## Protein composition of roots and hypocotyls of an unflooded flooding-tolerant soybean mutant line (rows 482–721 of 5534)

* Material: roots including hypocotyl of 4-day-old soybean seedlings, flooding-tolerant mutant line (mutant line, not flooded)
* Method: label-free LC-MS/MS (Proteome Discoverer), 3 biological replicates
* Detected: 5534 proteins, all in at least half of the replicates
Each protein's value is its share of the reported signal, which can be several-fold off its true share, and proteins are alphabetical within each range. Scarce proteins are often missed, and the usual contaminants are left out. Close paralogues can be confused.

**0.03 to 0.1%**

| Gene | Name |
| --- | --- |
| AAT | Aspartate aminotransferase |
| ALDH12A3 | Aldedh domain-containing protein |
| ALDH6B1 | Methylmalonate-semialdehyde dehydrogenase (CoA acylating) |
| C6SYI8 | Usp domain-containing protein |
| C6SZW0 | NAC-A/B domain-containing protein |
| C6T0W1 | Ribosomal_L28e domain-containing protein |
| C6T7Z6 | Ribosomal_L7Ae domain-containing protein |
| C6TBS0 | Dolichyl-diphosphooligosaccharide--protein glycosyltransferase 48 kDa subunit |
| C6TI89 | NAC-A/B domain-containing protein |
| CB5-A2 | Cytochrome b5 heme-binding domain-containing protein |
| CHI4A | Chalcone-flavonone isomerase family protein |
| CHR2 | Aldo_ket_red domain-containing protein |
| EF1BGAMMA4 | EF1Bgamma class glutathione S-transferase |
| GF14C | SGF14c |
| GLYMA_03G207500 | 60S ribosomal protein L21 |
| GLYMA_03G211000 | Ribosomal protein L19 |
| GLYMA_05G152000 | Adenosylhomocysteinase |
| GLYMA_05G213800 | V-type proton ATPase subunit E |
| GLYMA_05G219400 | ER-binding immunoglobulin protein BiP4 |
| GLYMA_06G015900 | Glyceraldehyde-3-phosphate dehydrogenase |
| GLYMA_06G093600 | Peptidase A1 domain-containing protein |
| GLYMA_07G180100 | acetyl-CoA C-acyltransferase |
| GLYMA_08G015900 | Puromycin-sensitive aminopeptidase |
| GLYMA_10G184900 | Ureidoglycolate hydrolase |
| GLYMA_11G035200 | Acyl-coenzyme A oxidase |
| GLYMA_11G122700 | Uncharacterized protein |
| GLYMA_11G150300 | Dirigent protein |
| GLYMA_13G109700 | Oxidored_FMN domain-containing protein |
| GLYMA_13G261400 | Lactamase_B domain-containing protein |
| GLYMA_13G367000 | Uncharacterized protein |
| GLYMA_15G011000 | DUF642 domain-containing protein |
| GLYMA_16G142600 | V-type proton ATPase subunit H |
| GmPEPC7 | Phosphoenolpyruvate carboxylase |
| GSTL5 | In2-1 protein |
| HSP70 | Heat shock 70 kDa protein |
| IFR4 | Isoflavone reductase |
| IFS2 | Isoflavone synthase |
| KTI-2 | Kunitz trypsin protease inhibitor |
| LOC100305381 | Serine hydroxymethyltransferase |
| LOC100305473 | Ribosomal protein L15 |
| LOC100305489 | 60S ribosomal protein L13 |
| LOC100305583 | 60S ribosomal protein L31 |
| LOC100305671 | 60S ribosomal protein L35 |
| LOC100306406 | Translocon-associated protein subunit beta |
| LOC100306467 | VOC domain-containing protein |
| LOC100306505 | Usp domain-containing protein |
| LOC100499664 | Proteasome subunit beta |
| LOC100499761 | Uncharacterized protein |
| LOC100499771 | Glutaredoxin-dependent peroxiredoxin |
| LOC100499846 | Uncharacterized protein |
| LOC100499973 | Bet_v_1 domain-containing protein |
| LOC100500331 | Uncharacterized protein |
| LOC100527190 | Ribosomal protein L13a |
| LOC100527246 | 60S ribosomal protein L27 |
| LOC100527731 | Bet_v_1 domain-containing protein |
| LOC100775864 | H(+)-exporting diphosphatase |
| LOC100776184 | EGF_CA domain-containing protein |
| LOC100777319 | 3-hydroxyacyl-CoA dehydrogenase |
| LOC100777334 | NTF2 domain-containing protein |
| LOC100777558 | PKS_ER domain-containing protein |
| LOC100778174 | 26S proteasome regulatory subunit RPN11 |
| LOC100779259 | Vesicle-fusing ATPase |
| LOC100779843 | Serine hydroxymethyltransferase |
| LOC100779947 | 5-methyltetrahydropteroyltriglutamate--homocysteine S-methyltransferase |
| LOC100779987 | Ketose-bisphosphate aldolase class-II family protein |
| LOC100780082 | PfkB domain-containing protein |
| LOC100780483 | argininosuccinate lyase |
| LOC100782540 | SEC7 domain-containing protein |
| LOC100782820 | Malate synthase |
| LOC100782933 | Uncharacterized protein |
| LOC100783077 | Uncharacterized protein |
| LOC100783463 | NAD(P)-bd_dom domain-containing protein |
| LOC100784608 | Coatomer subunit gamma |
| LOC100785017 | HATPase_c domain-containing protein |
| LOC100785637 | NADPH-protochlorophyllide oxidoreductase |
| LOC100785835 | PCI domain-containing protein |
| LOC100786832 | diaminopimelate decarboxylase |
| LOC100787866 | FAS1 domain-containing protein |
| LOC100787970 | Glucose-6-phosphate 1-epimerase |
| LOC100788687 | Protein disulfide-isomerase |
| LOC100789799 | arginase |
| LOC100789838 | W2 domain-containing protein |
| LOC100789856 | TOG domain-containing protein |
| LOC100790095 | ER membrane protein complex subunit 1 |
| LOC100790371 | Pyruvate kinase |
| LOC100790574 | Glutamate-1-semialdehyde 2,1-aminomutase |
| LOC100790605 | Asparagine--tRNA ligase |
| LOC100791285 | Glucose-6-phosphate isomerase |
| LOC100793227 | Prohibitin |
| LOC100794078 | Probable 6-phosphogluconolactonase |
| LOC100794481 | Ribonuclease |
| LOC100794623 | CRAL-TRIO domain-containing protein |
| LOC100796232 | RNA helicase |
| LOC100796669 | S-formylglutathione hydrolase |
| LOC100797489 | Methylenetetrahydrofolate reductase |
| LOC100797897 | UDP-glucose:glycoprotein glucosyltransferase |
| LOC100798414 | WD_REPEATS_REGION domain-containing protein |
| LOC100798971 | Monocopper oxidase-like protein SKU5 |
| LOC100799149 | Dihydrolipoyllysine-residue succinyltransferase |
| LOC100800328 | Ubiquitinyl hydrolase 1 |
| LOC100800509 | Aminomethyltransferase |
| LOC100802238 | L-ascorbate peroxidase |
| LOC100802347 | Uncharacterized protein |
| LOC100802600 | Coatomer subunit alpha |
| LOC100802854 | Proteasome subunit alpha type |
| LOC100803116 | DJ-1/PfpI domain-containing protein |
| LOC100803139 | ATP-dependent 6-phosphofructokinase |
| LOC100803418 | Spermidine hydroxycinnamoyl transferase |
| LOC100803713 | PfkB domain-containing protein |
| LOC100804455 | PCI domain-containing protein |
| LOC100805203 | Eukaryotic translation initiation factor 3 subunit C |
| LOC100805519 | 40S ribosomal protein S3a |
| LOC100805784 | Glycosyltransferase |
| LOC100806017 | Importin N-terminal domain-containing protein |
| LOC100806837 | Coatomer subunit delta |
| LOC100807439 | Uncharacterized protein |
| LOC100808526 | alpha-D-xyloside xylohydrolase |
| LOC100809071 | PKS_ER domain-containing protein |
| LOC100810759 | Uncharacterized protein |
| LOC100811246 | Lysine ketoglutarate reductase |
| LOC100811997 | Calreticulin |
| LOC100812734 | Thioredoxin domain-containing protein |
| LOC100813263 | Uncharacterized protein |
| LOC100813658 | Ig-like domain-containing protein |
| LOC100814676 | M20_dimer domain-containing protein |
| LOC100815330 | Cysteine synthase |
| LOC100816200 | TIP120 domain-containing protein |
| LOC100817016 | PCI domain-containing protein |
| LOC100817168 | Gal_mutarotas_2 domain-containing protein |
| LOC100818263 | KOW domain-containing protein |
| LOC100819051 | Proteasome subunit alpha type |
| LOC100819067 | 40S ribosomal protein S17 |
| LOC100819222 | NADH-cytochrome b5 reductase |
| LOC100819821 | alanine--glyoxylate transaminase |
| LOC100820458 | 33 kDa subunit of oxygen evolving system of photosystem II |
| PAL2 | Phenylalanine ammonia-lyase |
| PGMPM10 | 51 kDa seed maturation protein |

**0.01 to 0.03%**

| Symbol | Protein name |
| --- | --- |
| accA-3 | Acetyl-CoA carboxytransferase |
| C6T5D0 | Superoxide dismutase |
| C6T7U2 | UTP--glucose-1-phosphate uridylyltransferase |
| C6T8A2 | Beta-glucosidase |
| C6TDL5 | Ribosomal_L2_C domain-containing protein |
| C6TG44 | S1 motif domain-containing protein |
| COX2 | Cytochrome c oxidase subunit 2, mitochondrial |
| GLYI-4 | Lactoylglutathione lyase |
| GLYMA_01G026700 | Aminotran_1_2 domain-containing protein |
| GLYMA_01G228700 | Chalcone synthase |
| GLYMA_02G302500 | HATPase_c domain-containing protein |
| GLYMA_03G260900 | Uncharacterized protein |
| GLYMA_06G231500 | Malate dehydrogenase |
| GLYMA_06G302600 | Peroxidase |
| GLYMA_07G019900 | glyoxylate reductase (NADP(+)) |
| GLYMA_07G162900 | Allene oxide synthase, chloroplastic-like |
| GLYMA_08G051200 | Tr-type G domain-containing protein |
| GLYMA_11G105900 | CSD_1 domain-containing protein |
| GLYMA_11G107200 | L-ascorbate peroxidase |
| GLYMA_11G154200 | OMPdecase |
| GLYMA_11G252800 | DUF1264 domain-containing protein |
| GLYMA_12G037400 | Fructose-bisphosphate aldolase |
| GLYMA_15G042100 | Cupin type-1 domain-containing protein |
| GLYMA_15G105600 | Glutaredoxin-dependent peroxiredoxin |
| GLYMA_17G127100 | PCI domain-containing protein |
| GLYMA_19G078900 | GTP_EFTU_D3 domain-containing protein |
| GLYMA_20G114000 | Protein phosphatase 2A structural subunit |
| GSTU37 | Tau class glutathione S-transferase |
| LOC100170736 | (S)-2-hydroxy-acid oxidase |
| LOC100305645 | Putative ribosomal protein S15 |
| LOC100305847 | Uncharacterized protein |
| LOC100306258 | Inorganic diphosphatase |
| LOC100306295 | Glutathione peroxidase |
| LOC100306646 | 40S ribosomal protein S18 |
| LOC100499810 | 40S ribosomal protein S25 |
| LOC100499879 | Thioredoxin domain-containing protein |
| LOC100500032 | ATP synthase subunit d, mitochondrial |
| LOC100527036 | 40S ribosomal protein S17 |
| LOC100776079 | Bac_surface_Ag domain-containing protein |
| LOC100776219 | Aminotran_1_2 domain-containing protein |
| LOC100777219 | PDZ domain-containing protein |
| LOC100777586 | Methyltransferase PMT26 |
| LOC100777692 | GDP-mannose 4,6-dehydratase |
| LOC100778473 | Glutathione synthetase |
| LOC100780391 | Adenosine kinase |
| LOC100780529 | Transmembrane 9 superfamily member |
| LOC100780824 | Adenylyl cyclase-associated protein |
| LOC100780976 | Transmembrane 9 superfamily member |
| LOC100781246 | Pectin acetylesterase |
| LOC100783175 | Phosphotransferase |
| LOC100784099 | Protein-synthesizing GTPase |
| LOC100785976 | Uncharacterized protein |
| LOC100786618 | Late embryogenesis abundant protein ECP63-like domain-containing protein |
| LOC100786744 | Fn3_like domain-containing protein |
| LOC100786898 | Heat shock 70 kDa protein 17 |
| LOC100788248 | Chaperonin CPN60-2, mitochondrial |
| LOC100788253 | Tubulin beta chain |
| LOC100788844 | Beta-fructofuranosidase |
| LOC100790506 | PABS domain-containing protein |
| LOC100790762 | PKS_ER domain-containing protein |
| LOC100794411 | Peptidylprolyl isomerase |
| LOC100794855 | NAD(P)-bd_dom domain-containing protein |
| LOC100795309 | Ras-related protein Rab7 |
| LOC100797102 | PLAT domain-containing protein |
| LOC100797622 | ANK_REP_REGION domain-containing protein |
| LOC100797652 | Tubulin beta chain |
| LOC100797877 | Carbamoyl-phosphate synthase (glutamine-hydrolyzing) |
| LOC100798111 | Valyl-tRNA synthetase |
| LOC100799344 | Malic enzyme |
| LOC100802675 | PPDK_N domain-containing protein |
| LOC100802859 | Plasma membrane ATPase |
| LOC100803740 | 6-phosphogluconate dehydrogenase, decarboxylating |
| LOC100804691 | Eukaryotic translation initiation factor 3 subunit L |
| LOC100804856 | Insulin-degrading enzyme-like 1, peroxisomal |
| LOC100805178 | FAS1 domain-containing protein |
| LOC100805249 | Phenylalanyl-tRNA synthetase beta subunit |
| LOC100805278 | Uncharacterized protein |
| LOC100805555 | Mitochondrial Rho GTPase |
| LOC100805631 | UBC core domain-containing protein |
| LOC100805960 | Elongation factor Tu |
| LOC100806710 | HATPase_c domain-containing protein |
| LOC100808025 | Fe2OG dioxygenase domain-containing protein |
| LOC100808081 | Uncharacterized protein |
| LOC100810763 | Methyltransferase |
| LOC100811081 | Malic enzyme |
| LOC100811797 | Eukaryotic translation initiation factor 3 subunit F |
| LOC100812707 | Uncharacterized protein |
| LOC100813087 | Dihydrolipoamide acetyltransferase component of pyruvate dehydrogenase complex |
| LOC100815484 | Succinate--CoA ligase |
| LOC100816963 | 1,4-alpha-glucan branching enzyme |
| LOC100817203 | Dolichyl-diphosphooligosaccharide--protein glycosyltransferase subunit 1 |
| LOC100817922 | Glutamine synthetase |
| LOC100819730 | Sucrose synthase |
| LOC100819819 | AAA domain-containing protein |
| LOC100819824 | Triosephosphate isomerase, chloroplastic |
| LOC100819875 | Proton pump-interactor 1 |
| LOC732637 | Lea protein |
| nad7 | NADH dehydrogenase subunit 7 |
| PURA | Adenylosuccinate synthetase, chloroplastic |
| SGF14f | SGF14f |
| SNAP18 | Alpha-SNAP protein |
| WBb225L1.8 | V-type proton ATPase subunit a |
| WBb98N11.9 | WBb98N11.9 protein |